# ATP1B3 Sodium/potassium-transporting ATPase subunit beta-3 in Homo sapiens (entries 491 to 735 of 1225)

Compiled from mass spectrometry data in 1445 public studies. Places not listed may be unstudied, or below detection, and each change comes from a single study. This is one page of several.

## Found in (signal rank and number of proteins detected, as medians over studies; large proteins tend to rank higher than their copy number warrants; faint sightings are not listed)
lymphoma cell lines | #1800 of 9100 (1 study)
NCI-H292 cells | #840 of 2000 (1 study)
stem cell-derived islets | #1300 of 4700 (1 study)
T47D cells | #1200 of 4300 (8 studies, middle half 720 to 1700)
786-O cells | #750 of 1600 (1 study)
monocytes | #1000 of 2900 (4 studies, 660 to 1900)
myospheres | #930 of 2500 (1 study)
bone marrow stromal cells | #1000 of 2800 (2 studies, 700 to 1300)
blood | #1100 of 3400 (1 study)
LNCaP AI cells | #1600 of 6700 (1 study)
hippocampal graft (Homo sapiens with Mus musculus) | #1700 of 7600 (1 study)
SET-2 cells | #1500 of 5900 (1 study)
HFFF-TERT fibroblasts | #1600 of 6900 (2 studies, 1300 to 1900)
peripheral blood leukemia cells | #1400 of 5600 (3 studies, 1300 to 2200)
prostate | #960 of 2500 (3 studies, 540 to 1000)
MO3.13 cells | #940 of 2400 (2 studies, 740 to 1100)
A549-hACE2 cells | #1600 of 6700 (1 study)
lung tumor | #1300 of 4700 (5 studies, 820 to 1800)
SK-OV-3 cells | #1300 of 4400 (4 studies, 960 to 2100)
A549-hACE2 cells (Homo sapiens with Severe acute respiratory syndrome coronavirus 2) | #1600 of 6700 (1 study)
right atrial appendage | #1200 of 3900 (1 study)
urothelial tumor cells | #1200 of 3700 (1 study)
placenta | #960 of 2500 (1 study)
colon cancer cells | #1500 of 6100 (1 study)
germinal vesicle oocytes | #1500 of 6000 (1 study)
RCC4 cells | #1500 of 6300 (1 study)
colon organoids | #1100 of 3300 (3 studies, 1100 to 1400)
A549-ACE2 cells (Homo sapiens with Severe acute respiratory syndrome-related coronavirus) | #1500 of 5700 (1 study)
iPSC-derived neural cells | #1800 of 8300 (1 study)
meibomian gland carcinoma cells | #1200 of 3800 (1 study)
lens | #610 of 980 (1 study)
SK-HEP-1 cells | #1200 of 3600 (1 study)
mobilized peripheral blood CD34+ cells | #1800 of 8300 (1 study)
SW480 and SW620 cells | #1200 of 3700 (1 study)
conventional CD4+ T cells | #1100 of 3000 (1 study)
frontal cortex | #1200 of 3900 (4 studies, 390 to 2600)
fibroblasts (Homo sapiens with Murine respirovirus) | #1700 of 7300 (1 study)
SNU-C5 cells (Homo sapiens with Escherichia coli) | #1900 of 9100 (1 study)
dermis | #980 of 2500 (2 studies, 900 to 1100)
MD55A3 cells | #1700 of 7700 (1 study)
gingiva | #740 of 1400 (1 study)
skin mast cells | #1100 of 2900 (1 study)
muscle-tendon tissue | #1100 of 3000 (1 study)
A549-ACE2 cells (Homo sapiens with Severe acute respiratory syndrome coronavirus 2) | #1500 of 5700 (3 studies, 780 to 1800)
podocytes | #1100 of 2900 (1 study)
medulloblastoma tumor | #1800 of 8300 (1 study)
endometrial stromal cells | #700 of 1300 (1 study)
1BR3-hTERT cells | #1700 of 7400 (1 study)
SNU-C5 cells | #1800 of 8000 (1 study)
Huh-7 Lunet cells | #1000 of 2700 (1 study)
endothelial cells | #1300 of 4300 (1 study)
neuroepithelial stem cells | #1100 of 3200 (1 study)
CD3+ T cells | #1100 of 3100 (1 study)
GSC456 glioblastoma stem cells | #1700 of 7000 (1 study)
seminal vesicle | #860 of 1800 (1 study)
Huh7 cells (Homo sapiens with MERS coronavirus) | #1700 of 6900 (1 study)
pelvis | #1500 of 5400 (1 study)
D283 Med cells | #2000 of 9600 (1 study)
bone marrow reticulocytes | #840 of 1700 (1 study)
iPSC-derived midbrain progenitor cells | #1600 of 6700 (1 study)
Huh7 cells (Homo sapiens with Zika virus) | #860 of 1800 (1 study)
IGROV1 cells | #1500 of 5200 (1 study)
RPTEC/TERT1 cells | #1200 of 3300 (2 studies)
thrombus | #860 of 1800 (2 studies, 720 to 990)
HLE-B3 cells | #1400 of 4600 (1 study)
SeAx cells | #1200 of 3500 (1 study)
NCI-H1650 cells | #1200 of 3300 (1 study)
vertebra | #1600 of 5700 (1 study)
parietal cortex | #1200 of 3700 (1 study)
KM12 cells | #1500 of 5500 (2 studies, 1200 to 1900)
A549-ACE2 cells | #1600 of 5700 (3 studies, 830 to 1600)
NIH:OVCAR-3 cells | #1400 of 4900 (1 study)
SU-DIPGXIII cells | #1100 of 2600 (1 study)
AsPC-1 cells | #1300 of 4000 (3 studies, 1100 to 1800)
diffuse intrinsic pontine glioma cells | #1100 of 2600 (1 study)
high-grade glioma | #1400 of 4600 (1 study)
esophagus | #1100 of 2800 (6 studies, 260 to 1300)
medulla oblongata | #1100 of 2900 (1 study)
triple-negative breast cancer cells | #1000 of 2300 (1 study)
anus | #1100 of 2600 (1 study)
HPAF-II cells | #1100 of 2700 (3 studies, 930 to 1600)
perirhinal cortex | #1500 of 4900 (1 study)
tonsil | #1300 of 3600 (2 studies, 940 to 1600)
prefrontal cortex | #2000 of 8500 (1 study)
PeTa cells | #1300 of 3700 (1 study)
embryo | #730 of 1200 (1 study)
aortic smooth muscle cells | #1500 of 5300 (1 study)
white matter | #1800 of 6900 (1 study)
pancreatic tumor | #1500 of 5100 (4 studies, 1000 to 2600)
H226 cells | #1200 of 3100 (1 study)
MM.1S cells | #1600 of 5600 (8 studies, middle half 840 to 2300)
HPAC cells | #1000 of 2400 (3 studies, 650 to 1100)
RT-112 cells | #1100 of 2600 (2 studies, 720 to 1400)
breast | #1600 of 5900 (3 studies, 1300 to 1800)
pancreatic duct-like organoids | #1500 of 5200 (2 studies, 1100 to 1900)
AML blasts | #1600 of 5800 (2 studies, 1500 to 1700)
MDA-MB-231-LM2 cells | #1600 of 5600 (1 study)
hTERT RPE-1 cells | #1800 of 7100 (3 studies, 1700 to 3300)
C-28/I2 cells | #1300 of 3800 (1 study)
KARPAS-45 cells | #1200 of 3400 (1 study)
naive T cells | #1600 of 5400 (1 study)
OCI cells | #1200 of 2900 (1 study)
induced hepatocytes | #1700 of 5900 (1 study)
bronchial epithelial cells | #1500 of 4600 (2 studies, 1100 to 1900)
ovarian tumor | #1900 of 7300 (3 studies, 740 to 1900)
glioblastoma tumor | #1200 of 3100 (1 study)
1321N1 cells | #2300 of 11000 (1 study)
SW1710 cells | #1100 of 2500 (1 study)
C3A cells | #1300 of 3400 (1 study)
AGS cells | #1600 of 5300 (3 studies, 1100 to 1800)
feces (microbial community with Homo sapiens) | #880 of 1600 (1 study)
subcutaneous adipose tissue | #1200 of 3100 (4 studies, 900 to 1400)
sputum | #1100 of 2600 (1 study)
lentoid bodies | #2100 of 8700 (1 study)
OPM-2 cells | #2000 of 8100 (1 study)
ACHN cells | #1300 of 3400 (1 study)
hepatocyte-like cells | #1300 of 3300 (1 study)
embryoid bodies | #1900 of 7200 (1 study)
BT40 cells | #1500 of 4600 (1 study)
imBMEP-A cells | #1300 of 3500 (1 study)
duodenum | #870 of 1500 (1 study)
iPSC-derived macrophages | #1500 of 4500 (4 studies, 1400 to 2100)
neutrophils | #1200 of 3000 (4 studies, 760 to 1800)
CD34+ bone marrow cells | #1500 of 4100 (1 study)
terminal ileum | #880 of 1500 (1 study)
Caki-2 cells | #1300 of 3300 (1 study)
brain | #1600 of 5100 (3 studies, 1100 to 1700)
cortical plate | #1200 of 2600 (1 study)
2-cell embryo | #1800 of 6100 (1 study)
blood platelets | #1300 of 3200 (3 studies, 1300 to 1400)
HFE cells | #940 of 1700 (1 study)
brainstem | #1500 of 4000 (1 study)
SK-N-BE(2) cells (Homo sapiens with Human alphaherpesvirus 3) | #1700 of 5600 (1 study)
visceral adipose tissue | #1100 of 2300 (3 studies, 1000 to 1300)
Tig120 fibroblasts | #1400 of 3500 (1 study)
glomeruli | #1500 of 4000 (2 studies, 1200 to 1700)
mesangial cells | #1900 of 6800 (1 study)
A549 cells | #1800 of 6300 (28 studies, middle half 1500 to 2600)
T2 cells | #1600 of 4700 (1 study)
Capan-2 cells | #1400 of 3600 (2 studies, 1300 to 1500)
synovial membrane | #2000 of 7000 (1 study)
myocardium | #1800 of 6000 (1 study)
Calu-3 cells (Homo sapiens with Severe acute respiratory syndrome coronavirus 2) | #2100 of 7400 (4 studies, 1100 to 2700)
TT cells | #2200 of 8100 (1 study)
colorectal tumor | #1500 of 4000 (5 studies, 670 to 1700)
iPS cells | #1500 of 3800 (4 studies, 700 to 1600)
ovarian carcinoma | #1600 of 4400 (1 study)
enteroids | #1900 of 6300 (1 study)
skull | #1700 of 5100 (1 study)
ascending colon | #1200 of 2300 (1 study)
mesenchymal stem cells | #1700 of 4800 (4 studies, 600 to 3800)
LN-18 cells | #1200 of 2300 (1 study)
SW48 cells | #1400 of 3400 (1 study)
CHME3 cells | #1500 of 3800 (1 study)
HFFF-TERT fibroblasts (Homo sapiens with human cytomegalovirus) | #1900 of 5800 (1 study)
jejunal enteroids | #2000 of 6700 (1 study)
acute myeloid leukemia cells | #1600 of 4300 (1 study)
occipital cortex | #1500 of 3800 (1 study)
JeKo-1 cells | #1800 of 5500 (1 study)
midbrain organoids | #1600 of 4400 (2 studies, 840 to 2500)
umbilical cord blood | #1200 of 2200 (1 study)
blood neutrophils | #1500 of 3800 (9 studies, middle half 1000 to 1900)
HFF cells infected with parasites (Toxoplasma gondii with Homo sapiens) | #1600 of 4000 (1 study)
KCNR cells | #2300 of 8700 (1 study)
stem cell-derived cardiomyocyte aggregates | #1600 of 4000 (1 study)
RERF-LC-KJ cells | #1400 of 3300 (1 study)
carotid artery | #1200 of 2200 (1 study)
naive pluripotent stem cells | #1600 of 4300 (1 study)
lymphoblastoid cells | #1500 of 3600 (2 studies, 980 to 2100)
pancreatic tumor stroma | #1100 of 1900 (1 study)
macrophages | #1500 of 3600 (2 studies, 1100 to 1900)
olfactory bulb | #1400 of 3000 (2 studies, 1100 to 1700)
A549 cells (Homo sapiens with Simian adenovirus Y25 with Severe acute respiratory syndrome coronavirus 2) | #2000 of 6400 (1 study)
heart left ventricle | #2100 of 6800 (2 studies, 1900 to 2400)
proximal colon | #1000 of 1600 (1 study)
Panc-1 cells | #2100 of 6600 (5 studies, 1400 to 2700)
Panc 10.05 cells | #1900 of 5500 (1 study)
myoblasts (Homo sapiens with Zika virus) | #1500 of 3300 (1 study)
urothelial tumoroids | #1600 of 3800 (1 study)
kidney | #1600 of 3900 (5 studies, 1500 to 2600)
A-498 cells | #1900 of 5300 (2 studies, 1300 to 2500)
choroid plexus organoids | #2100 of 6300 (1 study)
myoblasts | #1400 of 2700 (2 studies, 1200 to 1500)
SCC13 cells | #1700 of 4400 (1 study)
premotor cortex | #1600 of 3700 (1 study)
TEX cells | #2200 of 6800 (1 study)
bronchial epithelial cells (Homo sapiens with Severe acute respiratory syndrome-related coronavirus) | #2000 of 5400 (1 study)
NALM-6 cells | #2400 of 8100 (1 study)
MOLT-4 cells | #2000 of 5600 (2 studies)
SH-SY5Y cells | #2300 of 7500 (13 studies, middle half 2100 to 3100)
WM-266-4 cells | #1300 of 2500 (1 study)
distal colon | #1100 of 1600 (1 study)
neural stem cell spheroids | #1400 of 2600 (1 study)
platelets | #1600 of 3500 (4 studies, 1100 to 1900)
bone marrow plasma cells | #1700 of 3900 (1 study)
low-density neutrophils | #1600 of 3200 (1 study)
intrahepatic cholangiocarcinoma cell lines | #1400 of 2700 (1 study)
testis | #2100 of 5700 (1 study)
amnion | #1300 of 2100 (1 study)
paraganglioma | #1600 of 3500 (1 study)
AC16 cells (Homo sapiens with Severe acute respiratory syndrome coronavirus 2) | #1800 of 4400 (1 study)
KBM-7 cells | #2400 of 7500 (1 study)
skin-derived mast cells | #1800 of 4100 (1 study)
thymus | #1500 of 3100 (1 study)
mural thrombus | #1200 of 1700 (1 study)
bone marrow stromal stem cells | #1700 of 3700 (1 study)
retinal pigment epithelium | #2400 of 7100 (1 study)
surgical drain fluid | #1200 of 1700 (1 study)
cytotrophoblast progenitor cells | #1500 of 2900 (1 study)
RD cells (Homo sapiens with Enterovirus A71) | #1400 of 2600 (1 study)
breast tumor | #1800 of 4100 (5 studies, 1000 to 2800)
entorhinal cortex | #2000 of 4800 (1 study)
frontal lobe | #1500 of 3000 (1 study)
left ventricle | #2000 of 5000 (5 studies, 880 to 2800)
intermediate monocytes | #1800 of 4100 (1 study)
A549 cells (Homo sapiens with Severe acute respiratory syndrome coronavirus 2) | #1800 of 4100 (4 studies, 1400 to 2900)
pancreas | #2300 of 6200 (3 studies, 2100 to 4300)
appendix | #1300 of 2000 (1 study)
Flp-In 293 cells | #2500 of 7700 (1 study)
melanoma tumor | #1500 of 2700 (1 study)
IMR-32 cells | #1600 of 3200 (1 study)
lung | #1800 of 4000 (8 studies, middle half 1300 to 2200)
heart | #1900 of 4300 (2 studies, 1400 to 2500)
temporal lobe | #1800 of 3800 (1 study)
NCI-H660 cells | #2900 of 9500 (1 study)
neuroblastoma cells | #1800 of 3800 (1 study)
lung adenocarcinoma cells | #2500 of 7100 (2 studies, 1300 to 3700)
left atrium | #2200 of 5300 (1 study)
colon submucosa/wall | #1700 of 3000 (1 study)
ABC-1 cells | #1800 of 3300 (1 study)
ventricular zone | #1600 of 2600 (1 study)
thyroid | #1400 of 2200 (1 study)
CA1 region of hippocampus | #2300 of 5300 (1 study)
MKN cells | #1500 of 2200 (1 study)
SNU-423 cells | #2500 of 6600 (1 study)
right atrium | #2300 of 5200 (2 studies, 2100 to 2400)
ovarian clear cell carcinoma cells | #2400 of 6100 (1 study)
kidney organoids | #1900 of 3800 (2 studies, 1900 to 2000)
H1944 cells | #1600 of 2700 (1 study)
dental pulp stem cells | #2100 of 4400 (1 study)
pancreatic β-like cell spheroids | #1600 of 2400 (1 study)
A549 cells (Homo sapiens with Human adenovirus C serotype 5) | #2400 of 5600 (1 study)
luminal progenitor cells | #2500 of 5800 (1 study)
A549 cells (Homo sapiens with Influenza B virus) | #2400 of 5300 (1 study)
bronchial epithelial cells (Homo sapiens with Severe acute respiratory syndrome coronavirus 2) | #2400 of 5400 (1 study)